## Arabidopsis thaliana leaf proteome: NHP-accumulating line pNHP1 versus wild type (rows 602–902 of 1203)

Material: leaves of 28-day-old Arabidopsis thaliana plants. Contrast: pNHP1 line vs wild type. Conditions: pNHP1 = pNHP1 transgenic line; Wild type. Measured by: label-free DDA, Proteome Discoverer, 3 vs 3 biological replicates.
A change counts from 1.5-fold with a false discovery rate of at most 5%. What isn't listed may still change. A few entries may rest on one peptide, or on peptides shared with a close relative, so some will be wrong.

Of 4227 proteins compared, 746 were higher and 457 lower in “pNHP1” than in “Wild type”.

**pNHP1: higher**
- HIR2 Hypersensitive-induced response protein 2: 2.5-fold, 3/3 agree
- SCAMP3 Secretory carrier-associated membrane protein 3: 2.5-fold, 3/3 agree
- At4g23620 Ribosomal protein L25/Gln-tRNA synthetase, anti-codon-binding domain-containing protein: 2.5-fold, 3/3 agree
- At1g06060 LisH and RanBPM domains containing protein: 2.5-fold, 3/3 agree
- MAP65-1 65-kDa microtubule-associated protein 1: 2.5-fold, 3/3 agree
- ERDJ3B DnaJ protein ERDJ3B: 2.5-fold, 3/3 agree
- CATHB3 Cathepsin B-like protease 3: 2.5-fold, 3/3 agree
- AT5G54940: 2.5-fold, 3/3 agree
- PDIL1-4 Protein disulfide isomerase-like 1-4: 2.5-fold, 3/3 agree
- CDC48E Cell division control protein 48 homolog E: 2.5-fold, 3/3 agree
- MRF3 MA3 DOMAIN-CONTAINING TRANSLATION REGULATORY FACTOR 3: 2.5-fold, 3/3 agree
- RPN1B 26S proteasome non-ATPase regulatory subunit 2 homolog B: 2.5-fold, 3/3 agree
- STP1 Sugar transport protein 1: 2.5-fold, 3/3 agree
- GLP4 Germin-like protein subfamily 2 member 1: 2.5-fold, 3/3 agree
- CYP71B23 Cytochrome P450 71B23: 2.5-fold, 3/3 agree
- SAL2 3',5'-bisphosphate nucleotidase 2: 2.5-fold, 3/3 agree
- CRPK1 Cold-responsive protein kinase 1: 2.5-fold, 3/3 agree
- KEU SNARE-interacting protein KEULE: 2.5-fold, 3/3 agree
- At1g55450 S-adenosyl-L-methionine-dependent methyltransferases superfamily protein: 2.5-fold, 3/3 agree
- AAE5 Probable acyl-activating enzyme 5, peroxisomal: 2.5-fold, 3/3 agree
- PAT24 Protein S-acyltransferase 24: 2.4-fold, 3/3 agree
- At3g49140 Uncharacterized protein At3g49140: 2.4-fold, 3/3 agree
- CAD5 Cinnamyl alcohol dehydrogenase 5: 2.4-fold, 3/3 agree
- PBL19 Probable serine/threonine-protein kinase PBL19: 2.4-fold, 3/3 agree
- ERD7 Protein EARLY-RESPONSIVE TO DEHYDRATION 7, chloroplastic: 2.4-fold, 3/3 agree
- AT1G54090 Exocyst subunit Exo70 family protein: 2.4-fold, 3/3 agree
- AT3G54150 Embryonic abundant protein-like: 2.4-fold, 3/3 agree
- NUCL1 Nucleolin 1: 2.4-fold, 3/3 agree
- PVA12 Vesicle-associated protein 1-2: 2.4-fold, 3/3 agree
- ABCF4 ABC transporter F family member 4: 2.4-fold, 3/3 agree
- IPUT1 Inositol phosphorylceramide glucuronosyltransferase 1: 2.4-fold, 3/3 agree
- RPN1A 26S proteasome non-ATPase regulatory subunit 2 homolog A: 2.4-fold, 3/3 agree
- FSD2 Superoxide dismutase [Fe] 2, chloroplastic: 2.4-fold, 3/3 agree
- GSTU27 Glutathione S-transferase U27: 2.4-fold, 3/3 agree
- SOX Sulfite oxidase: 2.4-fold, 3/3 agree
- SYP121 Syntaxin-121: 2.4-fold, 3/3 agree
- CPK29 Calcium-dependent protein kinase 29: 2.4-fold, 3/3 agree
- NUDT7 Nudix hydrolase 7: 2.4-fold, 3/3 agree
- MKK1 Mitogen-activated protein kinase kinase 1: 2.4-fold, 3/3 agree
- At2g03980 GDSL esterase/lipase At2g03980: 2.3-fold, 3/3 agree
- RS2Z32 Serine/arginine-rich splicing factor RS2Z32: 2.3-fold, 3/3 agree
- TERC Thylakoid membrane protein TERC, chloroplastic: 2.3-fold, 3/3 agree
- HMGB4 High mobility group B protein 4: 2.3-fold, 3/3 agree
- KDSB 3-deoxy-manno-octulosonate cytidylyltransferase, mitochondrial: 2.3-fold, 3/3 agree
- At1g14650 Probable splicing factor 3A subunit 1: 2.3-fold, 3/3 agree
- SKIP SNW/SKI-interacting protein: 2.3-fold, 3/3 agree
- At4g22670 FAM10 family protein At4g22670: 2.3-fold, 3/3 agree
- At4g29680 Alkaline-phosphatase-like family protein: 2.3-fold, 3/3 agree
- PLDGAMMA3 Phospholipase D gamma 3: 2.3-fold, 3/3 agree
- FTSZ1 Cell division protein FtsZ homolog 1, chloroplastic: 2.3-fold, 3/3 agree
- PA200 Proteasome activator subunit 4: 2.3-fold, 3/3 agree
- At4g36210 Protein of unknown function (DUF726): 2.3-fold, 3/3 agree
- At3g51660 LS1-like protein: 2.3-fold, 3/3 agree
- At1g53430 Probable LRR receptor-like serine/threonine-protein kinase At1g53430: 2.3-fold, 3/3 agree
- CCR4-1 Carbon catabolite repressor protein 4 homolog 1: 2.3-fold, 3/3 agree
- ACX2 Acyl-coenzyme A oxidase 2, peroxisomal: 2.3-fold, 3/3 agree
- CRK41 Cysteine-rich receptor-like protein kinase 41: 2.3-fold, 3/3 agree
- At5g36230 ARM repeat superfamily protein: 2.3-fold, 3/3 agree
- SYP32 Syntaxin-32: 2.3-fold, 3/3 agree
- HSP90-2 Heat shock protein 90-2: 2.3-fold, 3/3 agree
- At3g07690 Glycerol-3-phosphate dehydrogenase [NAD(+)] At3g07690, cytosolic: 2.3-fold, 3/3 agree
- AIR3 Subtilisin-like protease SBT5.3: 2.3-fold, 3/3 agree
- HMGB3 High mobility group B protein 3: 2.3-fold, 3/3 agree
- RZ1A Glycine-rich RNA-binding protein RZ1A: 2.2-fold, 3/3 agree
- CML10 Calmodulin-like protein 10: 2.2-fold, 3/3 agree
- CAND1 Cullin-associated NEDD8-dissociated protein 1: 2.2-fold, 3/3 agree
- CRK10 Cysteine-rich receptor-like protein kinase 10: 2.2-fold, 3/3 agree
- At5g52840 Probable NADH dehydrogenase [ubiquinone] 1 alpha subcomplex subunit 5, mitochondrial: 2.2-fold, 3/3 agree
- HAT Zinc finger BED domain-containing protein DAYSLEEPER: 2.2-fold, 3/3 agree
- PYD3 Beta-ureidopropionase: 2.2-fold, 3/3 agree
- PEX22 Peroxisome biogenesis protein 22: 2.2-fold, 3/3 agree
- RH35 DEAD-box ATP-dependent RNA helicase 35: 2.2-fold, 2/2 agree
- At2g12190 Cytochrome P450 superfamily protein: 2.2-fold, 3/3 agree
- At4g34480 Glucan endo-1,3-beta-glucosidase 7: 2.2-fold, 3/3 agree
- GPX8 Probable glutathione peroxidase 8: 2.2-fold, 3/3 agree
- At2g20930 AT2G20930 protein: 2.2-fold, 3/3 agree
- At1g02420 Putative pentatricopeptide repeat-containing protein At1g02420: 2.2-fold, 3/3 agree
- At2g45060 Alanine-tRNA ligase: 2.2-fold, 3/3 agree
- RTNLB1 Reticulon-like protein B1: 2.2-fold, 3/3 agree
- At4g27270 Probable NAD(P)H dehydrogenase (quinone) FQR1-like 1: 2.2-fold, 3/3 agree
- SEC3A Exocyst complex component SEC3A: 2.2-fold, 3/3 agree
- HSP90-4 Heat shock protein 90-4: 2.2-fold, 3/3 agree
- At3g60415 Phosphoglycerate mutase family protein: 2.2-fold, 3/3 agree
- VPS36 Vacuolar protein sorting-associated protein 36: 2.2-fold, 3/3 agree
- UPL3 E3 ubiquitin-protein ligase UPL3: 2.2-fold, 3/3 agree
- RLP34 Receptor-like protein 34: 2.2-fold, 3/3 agree
- ALIS3 ALA-interacting subunit 3: 2.2-fold, 3/3 agree
- RD19C Probable cysteine protease RD19C: 2.2-fold, 3/3 agree
- MPK11 Mitogen-activated protein kinase 11: 2.2-fold, 3/3 agree
- CIP1 COP1-interactive protein 1: 2.2-fold, 3/3 agree
- SGT1A Protein SGT1 homolog A: 2.2-fold, 3/3 agree
- RPP5 Disease resistance protein RPP5: 2.2-fold, 3/3 agree
- BIP1 Heat shock 70 kDa protein BIP1: 2.2-fold, 3/3 agree
- At5g14240 Thioredoxin superfamily protein: 2.1-fold, 3/3 agree
- At2g34585 Outer envelope membrane protein 7: 2.1-fold, 3/3 agree
- BIP2 Heat shock 70 kDa protein BIP2: 2.1-fold, 3/3 agree
- MNS3 Mannosyl-oligosaccharide 1,2-alpha-mannosidase MNS3: 2.1-fold, 3/3 agree
- At5g44730 (thale cress) hypothetical protein: 2.1-fold, 3/3 agree
- PHOS32 Universal stress protein PHOS32: 2.1-fold, 3/3 agree
- TIF3C1 Eukaryotic translation initiation factor 3 subunit C: 2.1-fold, 3/3 agree
- GSTZ1 Glutathione S-transferase Z1: 2.1-fold, 3/3 agree
- At1g03400 1-aminocyclopropane-1-carboxylate oxidase homolog 4: 2.1-fold, 3/3 agree
- At3g04480 Endoribonuclease: 2.1-fold, 3/3 agree
- BIG Auxin transport protein BIG: 2.1-fold, 3/3 agree
- HIR4 Hypersensitive-induced response protein 4: 2.1-fold, 3/3 agree
- At5g64430 At5g64430: 2.1-fold, 3/3 agree
- At1g29350 Kinase-related protein of unknown function (DUF1296): 2.1-fold, 3/3 agree
- At5g19240 Uncharacterized GPI-anchored protein At5g19240: 2.1-fold, 3/3 agree
- CID7 Polyadenylate-binding protein-interacting protein 7: 2.1-fold, 3/3 agree
- NFYB1 Nuclear transcription factor Y subunit B-1: 2.1-fold, 3/3 agree
- At2g37540 NAD(P)-binding Rossmann-fold superfamily protein: 2.1-fold, 3/3 agree
- P23-1 Co-chaperone protein p23-1: 2.1-fold, 3/3 agree
- MEFG1 Elongation factor G-1, mitochondrial: 2.1-fold, 3/3 agree
- At5g27560 DUF1995 domain protein, putative (DUF1995): 2.1-fold, 3/3 agree
- AT1G20220 Alba DNA/RNA-binding protein: 2.1-fold, 3/3 agree
- At3g29075 Glycine-rich protein: 2.1-fold, 3/3 agree
- GSTF8 Glutathione S-transferase F8, chloroplastic: 2.1-fold, 3/3 agree
- BETAC-AD Beta-adaptin-like protein C: 2.1-fold, 3/3 agree
- At3g16530 Lectin-like protein At3g16530: 2.1-fold, 3/3 agree
- UGGT UDP-glucose:glycoprotein glucosyltransferase: 2.1-fold, 3/3 agree
- At5g59870 Probable histone H2A.7: 2.1-fold, 3/3 agree
- At1g07830 Large ribosomal subunit protein uL29m: 2.1-fold, 3/3 agree
- At2g31390 Probable fructokinase-1: 2.1-fold, 3/3 agree
- PYD1 Dihydropyrimidine dehydrogenase (NADP(+)), chloroplastic: 2-fold, 3/3 agree
- At1g19130 RmlC-like jelly roll fold protein: 2-fold, 3/3 agree
- FTSH3 ATP-dependent zinc metalloprotease FTSH 3, mitochondrial: 2-fold, 3/3 agree
- At2g38810 Probable histone H2A variant 2: 2-fold, 3/3 agree
- At4g25900 Glucose-6-phosphate 1-epimerase: 2-fold, 3/3 agree
- SDF2 Stromal cell-derived factor 2-like protein: 2-fold, 3/3 agree
- PLC2 Phosphoinositide phospholipase C 2: 2-fold, 3/3 agree
- At5g07830 Heparanase-like protein 1: 2-fold, 3/3 agree
- At2g25830 Probable transcriptional regulatory protein At2g25830: 2-fold, 3/3 agree
- VPS35C Vacuolar protein sorting-associated protein 35C: 2-fold, 3/3 agree
- ATX5 Histone-lysine N-methyltransferase ATX5: 2-fold, 3/3 agree
- PME25 Probable pectinesterase/pectinesterase inhibitor 25: 2-fold, 3/3 agree
- LECRK41 L-type lectin-domain containing receptor kinase IV.1: 2-fold, 3/3 agree
- psaJ Photosystem I reaction center subunit IX: 2-fold, 3/3 agree
- MKK2 Mitogen-activated protein kinase kinase 2: 2-fold, 3/3 agree
- At2g03510 Expressed protein: 2-fold, 3/3 agree
- FQR1 NAD(P)H dehydrogenase (quinone) FQR1: 2-fold, 3/3 agree
- LA1 La protein 1: 2-fold, 3/3 agree
- DDB1B DNA damage-binding protein 1b: 2-fold, 3/3 agree
- At1g76810 Eukaryotic translation initiation factor 2 (eIF-2) family protein: 2-fold, 3/3 agree
- At1g07040 2-oxoadipate dioxygenase/decarboxylase, chloroplastic: 2-fold, 3/3 agree
- At1g18660 Zinc finger (C3HC4-type RING finger) family protein: 2-fold, 3/3 agree
- HRD3A ERAD-associated E3 ubiquitin-protein ligase component HRD3A: 2-fold, 3/3 agree
- AT3G47800 Aldose 1-epimerase: 2-fold, 3/3 agree
- At3g12640 RNA binding (RRM/RBD/RNP motifs) family protein: 2-fold, 3/3 agree
- RPP13L4 Disease resistance RPP13-like protein 4: 2-fold, 3/3 agree
- AT2G37970 SOUL heme-binding family protein: 2-fold, 3/3 agree

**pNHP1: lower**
- At3g62820 Plant invertase/pectin methylesterase inhibitor superfamily protein: 1.7-fold, 3/3 agree
- At2g19130 G-type lectin S-receptor-like serine/threonine-protein kinase At2g19130: 1.7-fold, 3/3 agree
- CYS1 Cysteine proteinase inhibitor 1: 1.7-fold, 3/3 agree
- AHASS2 Acetolactate synthase small subunit 2, chloroplastic: 1.7-fold, 3/3 agree
- LRX4 Leucine-rich repeat extensin-like protein 4: 1.7-fold, 3/3 agree
- CM1 Chorismate mutase 1, chloroplastic: 1.7-fold, 3/3 agree
- CRR42 Protein CHLORORESPIRATORY REDUCTION 42, chloroplastic: 1.7-fold, 3/3 agree
- PSAN Photosystem I reaction center subunit N, chloroplastic: 1.7-fold, 3/3 agree
- PDH-E1 BETA Pyruvate dehydrogenase E1 component subunit beta-2, chloroplastic: 1.7-fold, 3/3 agree
- AK3 Aspartokinase 3, chloroplastic: 1.7-fold, 3/3 agree
- PORC Protochlorophyllide reductase C, chloroplastic: 1.7-fold, 3/3 agree
- AT1G19740 ATP-dependent protease La (LON) domain protein: 1.7-fold, 3/3 agree
- ndhI NAD(P)H-quinone oxidoreductase subunit I, chloroplastic: 1.7-fold, 3/3 agree
- At1g73110 Ribulose bisphosphate carboxylase/oxygenase activase, chloroplastic: 1.7-fold, 3/3 agree
- At3g29240 AT3g29240/MXO21_9: 1.7-fold, 3/3 agree
- ADS3 Palmitoyl-monogalactosyldiacylglycerol delta-7 desaturase, chloroplastic: 1.7-fold, 3/3 agree
- At1g68590 Small ribosomal subunit protein cS23z: 1.7-fold, 3/3 agree
- IMPL1 Phosphatase IMPL1, chloroplastic: 1.7-fold, 3/3 agree
- MPH1 Protein MAINTENANCE OF PSII UNDER HIGH LIGHT 1: 1.7-fold, 3/3 agree
- FBA5 Fructose-bisphosphate aldolase 5, cytosolic: 1.7-fold, 3/3 agree
- NMT3 Phosphoethanolamine N-methyltransferase 3: 1.7-fold, 3/3 agree
- LIL3.1 Light-harvesting complex-like protein 3 isotype 1, chloroplastic: 1.7-fold, 3/3 agree
- DJ1F DJ-1 protein homolog F: 1.7-fold, 3/3 agree
- PNSB1 Photosynthetic NDH subunit of subcomplex B 1, chloroplastic: 1.7-fold, 3/3 agree
- psbH Photosystem II reaction center protein H: 1.7-fold, 3/3 agree
- At2g47440 Tetratricopeptide repeat (TPR)-like superfamily protein: 1.7-fold, 3/3 agree
- At5g16810 Protein kinase superfamily protein: 1.7-fold, 3/3 agree
- PGRL1A PGR5-like protein 1A, chloroplastic: 1.7-fold, 3/3 agree
- TYRAAT2 Arogenate dehydrogenase 2, chloroplastic: 1.7-fold, 3/3 agree
- CURT1B Protein CURVATURE THYLAKOID 1B, chloroplastic: 1.7-fold, 3/3 agree
- At5g08650 Translation factor GUF1 homolog, chloroplastic: 1.7-fold, 3/3 agree
- PDX13 Pyridoxal 5'-phosphate synthase subunit PDX1.3: 1.7-fold, 3/3 agree
- At5g05960 AT5G05960 protein: 1.7-fold, 3/3 agree
- At1g22630 Uncharacterized protein: 1.7-fold, 3/3 agree
- PSAK Photosystem I reaction center subunit psaK, chloroplastic: 1.7-fold, 3/3 agree
- PAA1 Copper-transporting ATPase PAA1, chloroplastic: 1.6-fold, 3/3 agree
- SS1 Starch synthase 1, chloroplastic/amyloplastic: 1.6-fold, 3/3 agree
- At3g02730 Thioredoxin F1, chloroplastic: 1.6-fold, 3/3 agree
- EMB3003 Dihydrolipoyllysine-residue acetyltransferase component 5 of pyruvate dehydrogenase complex, chloroplastic: 1.6-fold, 3/3 agree
- At5g58410 E3 ubiquitin-protein ligase listerin: 1.6-fold, 3/3 agree
- CS26 S-sulfo-L-cysteine synthase (O-acetyl-L-serine-dependent), chloroplastic: 1.6-fold, 3/3 agree
- At5g14790 ARM repeat superfamily protein: 1.6-fold, 3/3 agree
- MLP43 MLP-like protein 43: 1.6-fold, 3/3 agree
- PNSL2 Photosynthetic NDH subunit of lumenal location 2, chloroplastic: 1.6-fold, 3/3 agree
- APP2 Aminopeptidase P2: 1.6-fold, 3/3 agree
- OEP161 Outer envelope pore protein 16-1, chloroplastic: 1.6-fold, 3/3 agree
- CDC25 Dual specificity phosphatase Cdc25: 1.6-fold, 3/3 agree
- RP1 Pyruvate, phosphate dikinase regulatory protein 1, chloroplastic: 1.6-fold, 3/3 agree
- LFNR1 Ferredoxin--NADP reductase, leaf isozyme 1, chloroplastic: 1.6-fold, 3/3 agree
- TOM2AH2 Tetraspanin-18: 1.6-fold, 3/3 agree
- LSF1 Phosphoglucan phosphatase LSF1, chloroplastic: 1.6-fold, 3/3 agree
- At4g16260 Probable glucan endo-1,3-beta-glucosidase At4g16260: 1.6-fold, 3/3 agree
- PDX11 Pyridoxal 5'-phosphate synthase subunit PDX1.1: 1.6-fold, 3/3 agree
- rpl36 Large ribosomal subunit protein bL36c: 1.6-fold, 3/3 agree
- At1g60000 AT1G60000 protein: 1.6-fold, 3/3 agree
- At5g35695 Nuclease HARBI1-like protein: 1.6-fold, 3/3 agree
- NIT1 Nitrilase 1: 1.6-fold, 3/3 agree
- PMDH2 Malate dehydrogenase 2, peroxisomal: 1.6-fold, 3/3 agree
- GDCST Aminomethyltransferase, mitochondrial: 1.6-fold, 3/3 agree
- GAPB Glyceraldehyde-3-phosphate dehydrogenase GAPB, chloroplastic: 1.6-fold, 3/3 agree
- GLX1 Lactoylglutathione lyase GLX1: 1.6-fold, 3/3 agree
- PIP2-6 Probable aquaporin PIP2-6: 1.6-fold, 3/3 agree
- HEMA1 Glutamyl-tRNA reductase 1, chloroplastic: 1.6-fold, 3/3 agree
- At5g65750 2-oxoglutarate dehydrogenase, E1 component: 1.6-fold, 3/3 agree
- psbF Cytochrome b559 subunit beta: 1.6-fold, 3/3 agree
- BSD2 Protein BUNDLE SHEATH DEFECTIVE 2, chloroplastic: 1.6-fold, 3/3 agree
- PLR1 Pyridoxal reductase, chloroplastic: 1.6-fold, 3/3 agree
- FAD7 sn-2 acyl-lipid omega-3 desaturase (ferredoxin), chloroplastic: 1.6-fold, 3/3 agree
- At4g12830 AT4g12830/T20K18_180: 1.6-fold, 3/3 agree
- LIR1 Light-regulated protein 1, chloroplastic: 1.6-fold, 3/3 agree
- At3g32930 6,7-dimethyl-8-ribityllumazine synthase: 1.6-fold, 3/3 agree
- DSP4 Phosphoglucan phosphatase DSP4, chloroplastic: 1.6-fold, 3/3 agree
- PAO5 Probable polyamine oxidase 5: 1.6-fold, 3/3 agree
- At4g18810 NAD(P)-binding Rossmann-fold superfamily protein: 1.6-fold, 3/3 agree
- ILL1 IAA-amino acid hydrolase ILR1-like 1: 1.6-fold, 3/3 agree
- PKP2 Plastidial pyruvate kinase 2: 1.6-fold, 3/3 agree
- At2g05830 Methylthioribose-1-phosphate isomerase: 1.6-fold, 3/3 agree
- HPR Glycerate dehydrogenase HPR, peroxisomal: 1.6-fold, 3/3 agree
- SSL3 Protein STRICTOSIDINE SYNTHASE-LIKE 3: 1.6-fold, 3/3 agree
- At2g30170 Probable protein phosphatase 2C 26: 1.6-fold, 3/3 agree
- At4g38225 unknown protein: 1.6-fold, 3/3 agree
- CXE7 Probable carboxylesterase 7: 1.6-fold, 3/3 agree
- ERD3 Probable methyltransferase PMT21: 1.6-fold, 3/3 agree
- XRN3 5'-3' exoribonuclease 3: 1.6-fold, 3/3 agree
- PAS2 Very-long-chain (3R)-3-hydroxyacyl-CoA dehydratase PASTICCINO 2: 1.6-fold, 3/3 agree
- AT3G61820 Eukaryotic aspartyl protease family protein: 1.6-fold, 3/3 agree
- UGT88A1 UDP-glycosyltransferase 88A1: 1.6-fold, 3/3 agree
- At5g50100 Uncharacterized protein At5g50100, chloroplastic: 1.6-fold, 3/3 agree
- LTP1 Non-specific lipid-transfer protein 1: 1.6-fold, 3/3 agree
- CHLG Chlorophyll synthase, chloroplastic: 1.6-fold, 3/3 agree
- KDSA1 2-dehydro-3-deoxyphosphooctonate aldolase 1: 1.6-fold, 3/3 agree
- petC Cytochrome b6-f complex iron-sulfur subunit, chloroplastic: 1.6-fold, 3/3 agree
- GUN4 Tetrapyrrole-binding protein, chloroplastic: 1.6-fold, 3/3 agree
- E1-BETA-2 Pyruvate dehydrogenase E1 component subunit beta-3, chloroplastic: 1.6-fold, 3/3 agree
- LGALDH L-galactose dehydrogenase: 1.6-fold, 3/3 agree
- PYG7 Tetratricopeptide repeat domain-containing protein PYG7, chloroplastic: 1.6-fold, 3/3 agree
- PPD2 PsbP domain-containing protein 2, chloroplastic: 1.6-fold, 3/3 agree
- FKBP16-3 Peptidyl-prolyl cis-trans isomerase FKBP16-3, chloroplastic: 1.6-fold, 3/3 agree
- DBP Remorin: 1.6-fold, 3/3 agree
- ACBP6 Acyl-CoA-binding domain-containing protein 6: 1.6-fold, 3/3 agree
- Z-ISO 15-cis-zeta-carotene isomerase, chloroplastic: 1.6-fold, 3/3 agree
- ndhU NAD(P)H-quinone oxidoreductase subunit U, chloroplastic: 1.6-fold, 3/3 agree
- AT1G45201 triacylglycerol lipase-like 1: 1.6-fold, 3/3 agree
- AT4G02120 CTP synthase family protein: 1.6-fold, 3/3 agree
- HCF244 Protein HIGH CHLOROPHYLL FLUORESCENCE PHENOTYPE 244, chloroplastic: 1.6-fold, 3/3 agree
- SPK1 Guanine nucleotide exchange factor SPIKE 1: 1.6-fold, 2/2 agree
- CURT1C Protein CURVATURE THYLAKOID 1C, chloroplastic: 1.6-fold, 3/3 agree
- GLDP2 Glycine dehydrogenase (decarboxylating) 2, mitochondrial: 1.6-fold, 3/3 agree
- CSP41B Chloroplast stem-loop binding protein of 41 kDa b, chloroplastic: 1.6-fold, 3/3 agree
- At3g43930 BRCT domain-containing DNA repair protein: 1.6-fold, 3/3 agree
- NEET CDGSH iron-sulfur domain-containing protein NEET: 1.6-fold, 3/3 agree
- At4g29670 Thioredoxin-like 2-2, chloroplastic: 1.6-fold, 3/3 agree
- NUP93A Nuclear pore complex protein NUP93A: 1.6-fold, 3/3 agree
- TS2 Threonine synthase 2, chloroplastic: 1.6-fold, 3/3 agree
- At3g51510 (thale cress) hypothetical protein: 1.6-fold, 3/3 agree
- At2g21860 At2g21860/F7D8.18: 1.6-fold, 3/3 agree
- FKBP19 Peptidyl-prolyl cis-trans isomerase FKBP19, chloroplastic: 1.6-fold, 3/3 agree
- ndhM NAD(P)H-quinone oxidoreductase subunit M, chloroplastic: 1.6-fold, 3/3 agree
- FTRC Ferredoxin-thioredoxin reductase catalytic chain, chloroplastic: 1.6-fold, 3/3 agree
- At1g18060 Uncharacterized protein: 1.6-fold, 3/3 agree
- JAL5 Jacalin-related lectin 5: 1.6-fold, 3/3 agree
- CPLS1 ATP-dependent Clp protease adapter protein CLPS1, chloroplastic: 1.6-fold, 3/3 agree
- FBA1 Fructose-bisphosphate aldolase 1, chloroplastic: 1.6-fold, 3/3 agree
- PIFI Protein POST-ILLUMINATION CHLOROPHYLL FLUORESCENCE INCREASE, chloroplastic: 1.6-fold, 3/3 agree
- ADG2 Glucose-1-phosphate adenylyltransferase large subunit 1, chloroplastic: 1.6-fold, 3/3 agree
- ISA3 Isoamylase 3, chloroplastic: 1.5-fold, 3/3 agree
- At2g37240 Thioredoxin-like protein AAED1, chloroplastic: 1.5-fold, 3/3 agree
- CYP97A3 Protein LUTEIN DEFICIENT 5, chloroplastic: 1.5-fold, 3/3 agree
- RPS21C Small ribosomal subunit protein eS21y: 1.5-fold, 3/3 agree
- FER1 Ferritin-1, chloroplastic: 1.5-fold, 3/3 agree
- SR1IP1 BTB/POZ domain-containing protein SR1IP1: 1.5-fold, 3/3 agree
- STR4A Rhodanese-like domain-containing protein 4A, chloroplastic: 1.5-fold, 3/3 agree
- PIP2-7 Aquaporin PIP2-7: 1.5-fold, 3/3 agree
- HHL1 Protein HHL1, chloroplastic: 1.5-fold, 3/3 agree
- LTPG1 Non-specific lipid transfer protein GPI-anchored 1: 1.5-fold, 3/3 agree
- UGT74B1 UDP-glycosyltransferase 74B1: 1.5-fold, 3/3 agree
- TL17 Thylakoid lumenal 17.4 kDa protein, chloroplastic: 1.5-fold, 3/3 agree
- At2g32640 Lycopene beta/epsilon cyclase protein: 1.5-fold, 3/3 agree
- RPS21B Small ribosomal subunit protein eS21z: 1.5-fold, 3/3 agree
- PSBP1 Oxygen-evolving enhancer protein 2-1, chloroplastic: 1.5-fold, 3/3 agree
- GRXS14 Monothiol glutaredoxin-S14, chloroplastic: 1.5-fold, 3/3 agree
- PSBS Photosystem II 22 kDa protein, chloroplastic: 1.5-fold, 3/3 agree
- RPT2 Root phototropism protein 2: 1.5-fold, 3/3 agree
- At2g17972 Expressed protein: 1.5-fold, 3/3 agree
- ISCA Iron-sulfur assembly protein IscA, chloroplastic: 1.5-fold, 3/3 agree
- CYP26-2 Peptidyl-prolyl cis-trans isomerase CYP26-2, chloroplastic: 1.5-fold, 3/3 agree
- ALA11 Probable phospholipid-transporting ATPase 11: 1.5-fold, 3/3 agree
- At1g50450 Saccharopine dehydrogenase NADP binding domain-containing protein: 1.5-fold, 3/3 agree
- LIP1 Lipoyl synthase, mitochondrial: 1.5-fold, 3/3 agree
- CAP1 Cyclase-associated protein 1: 1.5-fold, 3/3 agree
- GSTU13 Glutathione S-transferase U13: 1.5-fold, 3/3 agree